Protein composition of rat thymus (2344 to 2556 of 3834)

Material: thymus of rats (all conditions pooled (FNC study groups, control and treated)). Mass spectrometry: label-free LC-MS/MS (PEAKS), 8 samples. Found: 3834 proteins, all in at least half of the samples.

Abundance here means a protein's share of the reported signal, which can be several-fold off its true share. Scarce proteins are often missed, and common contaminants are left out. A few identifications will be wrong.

* Ndufb7 (Complex I-B18) — 24 ppm
* Clec2d11 (C-type lectin domain family 2 member D11) — 24 ppm
* Bcap29 (B-cell receptor-associated protein) — 24 ppm
* Serpina6 (Corticosteroid-binding globulin) — 24 ppm
* Dennd4c (DENN domain-containing 4C) — 24 ppm
* Ate1 (Arginyl-tRNA--protein transferase 1) — 24 ppm
* Gbf1 (Golgi brefeldin A-resistant guanine nucleotide exchange factor 1) — 24 ppm
* Znrd2 (Mammary tumor virus receptor 2 isoform CRA_a) — 24 ppm, seen in 7 of 8
* Crebbp (Histone acetyltransferase) — 24 ppm
* Man2b1 (Alpha-mannosidase) — 24 ppm
* Lcmt1 (Leucine carboxyl methyltransferase 1) — 24 ppm, seen in 7 of 8
* Pld3 (5'-3' exonuclease PLD3) — 24 ppm
* Pfdn1 (Prefoldin 1 (Predicted)) — 24 ppm, seen in 5 of 8
* Mapk3 (Mitogen-activated protein kinase 3) — 23 ppm
* Wbp11 (WW domain-binding protein 11) — 23 ppm
* Utrn (Rattus norvegicus utrophin) — 23 ppm
* Ubap2 (Ubiquitin-associated protein 2) — 23 ppm
* Tbrg4 (FAST kinase domain-containing protein 4) — 23 ppm
* Q63614 (Non-specific protein-tyrosine kinase) — 23 ppm
* Gsk3a (Glycogen synthase kinase-3 alpha) — 23 ppm
* Cryl1 (Lambda-crystallin homolog) — 23 ppm
* Chmp5 (Charged multivesicular body protein 5) — 23 ppm, seen in 7 of 8
* Ngly1 (Peptide-N(4)-(N-acetyl-beta-glucosaminyl)asparagine amidase) — 23 ppm
* Lrrc8c (Volume-regulated anion channel subunit LRRC8C) — 23 ppm
* Utp15 (U3 small nucleolar RNA-associated protein 15 homolog) — 23 ppm
* Bola1 (BolA family member 1) — 23 ppm
* Psph (Phosphoserine phosphatase) — 23 ppm
* Ndufv3 (Complex I-9kD) — 23 ppm
* Zfp512 (Zinc finger protein 512) — 23 ppm
* Fto (Alpha-ketoglutarate-dependent dioxygenase FTO) — 23 ppm
* Prkar2a (cAMP-dependent protein kinase type II-alpha regulatory subunit) — 23 ppm
* Nr3c1 (Glucocorticoid receptor) — 23 ppm
* Ces1d (Carboxylic ester hydrolase) — 23 ppm, seen in 7 of 8
* LOC100361814 (Ribonuclease 16) — 23 ppm
* Cd3d (T-cell surface glycoprotein CD3 delta chain) — 23 ppm
* Mrto4 (Ribosome assembly factor mrt4) — 23 ppm
* Drg1 (Developmentally-regulated GTP-binding protein 1) — 23 ppm
* Hsd17b11 (Estradiol 17-beta-dehydrogenase 11) — 23 ppm
* Sf3b6 (Splicing factor 3B subunit 6) — 23 ppm
* Bri3bp (BRI3-binding protein) — 23 ppm
* Gbp5 (Guanylate-binding protein 5) — 23 ppm
* Atg3 (Ubiquitin-like-conjugating enzyme ATG3) — 23 ppm, seen in 7 of 8
* Rcn1 (Reticulocalbin 1) — 23 ppm
* Exosc8 (Ribosomal RNA-processing protein 43) — 23 ppm, seen in 7 of 8
* Pole (DNA polymerase epsilon catalytic subunit) — 23 ppm, seen in 7 of 8
* Marcks (Myristoylated alanine-rich C-kinase substrate) — 23 ppm
* Abhd6 (Monoacylglycerol lipase ABHD6) — 23 ppm
* Tapt1 (Transmembrane anterior posterior transformation 1) — 23 ppm
* Atp5f1d (ATP synthase F(1) complex subunit delta, mitochondrial) — 23 ppm
* Ripk3 (Receptor-interacting serine/threonine-protein kinase 3) — 23 ppm
* Arhgap25 (Rho GTPase-activating protein 25) — 23 ppm, seen in 7 of 8
* Syap1 (Synapse associated protein 1) — 22 ppm
* AC109737.1 (Ig-like domain-containing protein) — 22 ppm
* Eno2 (Gamma-enolase) — 22 ppm
* Hibch (3-hydroxyisobutyryl-CoA hydrolase, mitochondrial) — 22 ppm
* Akr1c15 (Aldo-keto reductase family 1 member C15) — 22 ppm
* Dcaf8 (DDB1- and CUL4-associated factor 8) — 22 ppm
* Pgp (Glycerol-3-phosphate phosphatase) — 22 ppm
* Ube2g1 (Ubiquitin-conjugating enzyme E2 G1) — 22 ppm
* Sp100 (SP100 nuclear antigen) — 22 ppm
* Srpk1 (SFRS protein kinase 1) — 22 ppm
* Ermp1 (Endoplasmic reticulum metallopeptidase 1) — 22 ppm
* Nudcd1 (NudC domain-containing protein 1) — 22 ppm
* Kif22 (Kinesin-like protein KIF22) — 22 ppm
* Commd8 (COMM domain containing 8 (Predicted) isoform CRA_a) — 22 ppm
* Mettl18 (Histidine protein methyltransferase 1 homolog) — 22 ppm
* Hsdl1 (Inactive hydroxysteroid dehydrogenase-like protein 1) — 22 ppm
* Ubash3a (Ubiquitin-associated and SH3 domain-containing A) — 22 ppm
* Zpr1 (Similar to zinc finger protein (Predicted)) — 22 ppm
* Cfp (Complement factor properdin) — 22 ppm
* Trappc1 (Trafficking protein particle complex subunit 1) — 22 ppm, seen in 7 of 8
* Nceh1 (Neutral cholesterol ester hydrolase 1) — 22 ppm
* Map2k6 (Mitogen-activated protein kinase kinase 6) — 22 ppm
* Galnt1 (Polypeptide N-acetylgalactosaminyltransferase 1) — 22 ppm
* Rnf7 (Ring finger protein 7) — 22 ppm
* Ctdspl2 (CTD small phosphatase-like protein 2) — 22 ppm
* Washc5 (WASH complex subunit 5) — 22 ppm
* Osbpl1a (Oxysterol-binding protein) — 22 ppm
* Cirbp (Cold-inducible RNA-binding protein) — 22 ppm
* Mecr (Enoyl-[acyl-carrier-protein] reductase, mitochondrial) — 22 ppm
* Abhd14b (Protein ABHD14B) — 22 ppm
* Fn3krp (Protein-ribulosamine 3-kinase) — 22 ppm
* Mir100hgl (Glyceraldehyde-3-phosphate dehydrogenase) — 22 ppm, seen in 7 of 8
* Lrch4 (Lrch4 protein) — 22 ppm
* Cnot3 (CCR4-NOT transcription complex subunit 3) — 22 ppm
* Rock1 (Rho-associated protein kinase) — 22 ppm
* Commd9 (COMM domain containing 9 isoform CRA_a) — 22 ppm
* Cryzl1 (Crystallin zeta-like 1) — 22 ppm
* Pycr3 (Pyrroline-5-carboxylate reductase 3) — 22 ppm, seen in 7 of 8
* Sept7 (Septin) — 22 ppm
* Fth1 (Ferritin) — 22 ppm
* Slc25a1 (Tricarboxylate transport protein, mitochondrial) — 22 ppm
* Clpp (ATP-dependent Clp protease proteolytic subunit) — 22 ppm
* Ssu72 (RNA polymerase II subunit A C-terminal domain phosphatase SSU72) — 21 ppm
* Ppp1cc (Serine/threonine-protein phosphatase PP1-gamma catalytic subunit) — 21 ppm, seen in 7 of 8
* Ndufa5 (NADH dehydrogenase [ubiquinone] 1 alpha subcomplex subunit 5) — 21 ppm
* Sept8 (Septin) — 21 ppm
* Gpsm3 (G-protein-signaling modulator 3) — 21 ppm
* Cfi (Complement factor I) — 21 ppm
* Tex10 (Testis expressed gene 10 (Predicted)) — 21 ppm
* Col6a1 (Collagen type VI alpha 1 chain) — 21 ppm
* Ifi35 (Interferon-induced protein 35) — 21 ppm
* Rcor1 (REST corepressor 1) — 21 ppm
* Tdg (Thymine-DNA glycosylase) — 21 ppm
* Dnaja3 (DnaJ homolog subfamily A member 3, mitochondrial) — 21 ppm
* Capns1 (Calcium-activated neutral proteinase small subunit) — 21 ppm
* Exosc7 (Exosome component 7) — 21 ppm
* Hspa4l (Heat shock 70kDa protein 4-like (Predicted) isoform CRA_b) — 21 ppm, seen in 7 of 8
* Thbs1 (Thrombospondin 1) — 21 ppm, seen in 5 of 8
* Ak1 (Adenylate kinase isoenzyme 1) — 21 ppm, seen in 6 of 8
* Mlycd (Malonyl-CoA decarboxylase, mitochondrial) — 21 ppm
* Anapc5 (Anaphase-promoting complex subunit 5) — 21 ppm
* Ankfy1 (Ankyrin repeat and FYVE domain-containing 1) — 21 ppm
* Dcp1a (Decapping mRNA 1A) — 21 ppm
* Trmt1 (tRNA (guanine(26)-N(2))-dimethyltransferase) — 21 ppm, seen in 7 of 8
* Cbr3 (Carbonyl reductase [NADPH] 3) — 21 ppm
* Wdr70 (WD repeat-containing protein 70) — 21 ppm
* Ubl4a (Ubiquitin-like protein 4A) — 21 ppm, seen in 7 of 8
* Agl (4-alpha-glucanotransferase) — 21 ppm
* Tmco1 (Calcium load-activated calcium channel) — 21 ppm
* Pcbp2 (Pcbp2 protein) — 21 ppm
* Cops7b (COP9 (Constitutive photomorphogenic) homolog subunit 7b (Arabidopsis thaliana) (Predicted) isoform CRA_b) — 21 ppm
* Lss (Terpene cyclase/mutase family member) — 21 ppm
* Tsg101 (Tumor susceptibility gene 101 protein) — 21 ppm
* F2 (Prothrombin) — 21 ppm
* Camk2d (Calcium/calmodulin-dependent protein kinase type II subunit delta) — 21 ppm, seen in 7 of 8
* Rnf20 (E3 ubiquitin protein ligase) — 21 ppm
* Flot1 (Flotillin-1) — 21 ppm
* Usp24 (Ubiquitin-specific peptidase 24) — 21 ppm
* Mthfd2 (Methenyltetrahydrofolate cyclohydrolase) — 21 ppm
* Otulin (Ubiquitinyl hydrolase 1) — 21 ppm
* Ncaph2 (Condensin-2 complex subunit H2) — 21 ppm
* Irgm (Interferon-gamma-inducible GTPase Ifggd3 protein) — 21 ppm
* Zfp771 (Zinc finger protein 771) — 21 ppm
* Asmtl (Acetylserotonin O-methyltransferase-like) — 20 ppm, seen in 5 of 8
* Sfxn1 (Sidoreflexin) — 20 ppm
* Traf3ip3 (TRAF3-interacting protein 3) — 20 ppm
* Ube4a (Ubiquitin conjugation factor E4) — 20 ppm
* Trappc10 (Trafficking protein particle complex subunit 10) — 20 ppm
* Pde12 (2',5'-phosphodiesterase 12) — 20 ppm
* Emc8 (ER membrane protein complex subunit 8) — 20 ppm
* Fam3c (Protein FAM3C) — 20 ppm, seen in 7 of 8
* Zc3h14 (Zinc finger CCCH domain-containing protein 14) — 20 ppm
* Sema4d (Semaphorin 4D) — 20 ppm
* Arfgap2 (ADP-ribosylation factor GTPase-activating protein 2) — 20 ppm
* Smad2 (Mothers against decapentaplegic homolog 2) — 20 ppm
* Cltb (Clathrin light chain B) — 20 ppm
* Fxr2 (FMR1 autosomal homolog 2) — 20 ppm
* Gapdh (Glyceraldehyde-3-phosphate dehydrogenase) — 20 ppm
* Flot2 (Flotillin) — 20 ppm
* Klhdc4 (Kelch domain containing 4) — 20 ppm
* Foxp1 (Forkhead box protein P1) — 20 ppm
* Ndufa7 (Complex I-B14.5a) — 20 ppm
* RGD1561590 (18 kDa Sin3-associated polypeptide) — 20 ppm
* Mtmr1 (Phosphatidylinositol-3 5-bisphosphate 3-phosphatase) — 20 ppm
* Rbks (Ribokinase) — 20 ppm
* Ipo11 (Importin 11) — 20 ppm
* Cdk9 (Cyclin-dependent kinase 9) — 20 ppm
* Sdcbp (Syntenin-1) — 20 ppm
* Ctla2a (Cytotoxic T lymphocyte-associated protein 2 alpha) — 20 ppm
* Mtdh (Protein LYRIC) — 19 ppm
* Prmt3 (Protein arginine N-methyltransferase 3) — 19 ppm
* Ano6 (Anoctamin) — 19 ppm
* Ncor1 (Nuclear receptor corepressor 1) — 19 ppm
* Glipr2 (GLI pathogenesis-related 2) — 19 ppm
* Aurkb (Aurora kinase B) — 19 ppm, seen in 7 of 8
* Abcd3 (ATP-binding cassette sub-family D member 3) — 19 ppm
* Ythdf2 (YTH domain family 2 (Predicted)) — 19 ppm
* Pter (N-acetyltaurine hydrolase) — 19 ppm
* Ergic1 (Endoplasmic reticulum-golgi intermediate compartment 1) — 19 ppm
* Clasp1 (Cytoplasmic linker-associated protein 1) — 19 ppm
* Sec16a (Protein transport protein sec16) — 19 ppm
* Hspa2 (Heat shock-related 70 kDa protein 2) — 19 ppm
* Copz1 (Coatomer subunit zeta) — 19 ppm, seen in 7 of 8
* Serpina4 (Serine (Or cysteine) proteinase inhibitor clade A (Alpha-1 antiproteinase antitrypsin) member 4) — 19 ppm
* Atp6v0d1 (V-type proton ATPase subunit) — 19 ppm
* Bptf (Bromodomain PHD finger transcription factor) — 19 ppm
* Wdr11 (WD repeat domain 11) — 19 ppm
* Zfpl1 (Zinc finger protein-like 1) — 19 ppm
* Gbe1 (1 4-alpha-glucan branching enzyme) — 19 ppm
* Cytip (Cytohesin-interacting protein) — 19 ppm
* Hs1bp3 (HCLS1-binding protein 3) — 19 ppm
* Nfatc3 (Nuclear factor of activated T-cells cytoplasmic calcineurin-dependent 3 (Predicted) isoform CRA_a) — 19 ppm
* Jak1 (Tyrosine-protein kinase) — 19 ppm
* Trappc12 (Trafficking protein particle complex subunit 12) — 19 ppm
* Parn (Poly(A)-specific ribonuclease PARN) — 19 ppm
* Kdm3b (Lysine demethylase 3B) — 19 ppm
* Prkacb (cAMP-dependent protein kinase catalytic subunit beta) — 19 ppm, seen in 7 of 8
* Ppp1r18 (Protein phosphatase 1 regulatory subunit 18) — 19 ppm, seen in 7 of 8
* Yipf5 (Ac2-256) — 19 ppm
* Lactb2 (Endoribonuclease LACTB2) — 19 ppm
* Mcrip1 (Mapk-regulated corepressor-interacting protein 1) — 19 ppm
* Gtf2e2 (Transcription initiation factor IIE subunit beta) — 19 ppm, seen in 7 of 8
* Iws1 (Protein IWS1 homolog) — 19 ppm
* Rrp9 (RNA U3 small nucleolar interacting protein 2 (Predicted) isoform CRA_a) — 19 ppm
* Tab1 (TGF-beta activated kinase 1/MAP3K7 binding protein 1) — 19 ppm
* Gmpr (GMP reductase) — 19 ppm
* Emd (Emd protein) — 19 ppm
* LOC103690005 (RCG53953 isoform CRA_a) — 19 ppm
* Otud4 (Ubiquitinyl hydrolase 1) — 19 ppm
* Cd151 (CD151 antigen) — 19 ppm
* Fhl3 (Four and a half LIM domains 3) — 18 ppm
* Dhx8 (RNA helicase) — 18 ppm
* Gse1 (Gse1 coiled-coil protein) — 18 ppm
* Ipo4 (Importin 4) — 18 ppm
* Gipc1 (PDZ domain-containing protein GIPC1) — 18 ppm
* Arhgap30 (Rho GTPase-activating protein 30) — 18 ppm
* Ankrd28 (Ankyrin repeat domain 28) — 18 ppm
* Rabggtb (Geranylgeranyl transferase type-2 subunit beta) — 18 ppm
* Ripor2 (Rho family-interacting cell polarization regulator 2) — 18 ppm
* Gsk3b (Glycogen synthase kinase-3 beta) — 18 ppm
* Poglut1 (Ktelc1 protein) — 18 ppm
* Cnot8 (Poly(A)-specific ribonuclease) — 18 ppm, seen in 7 of 8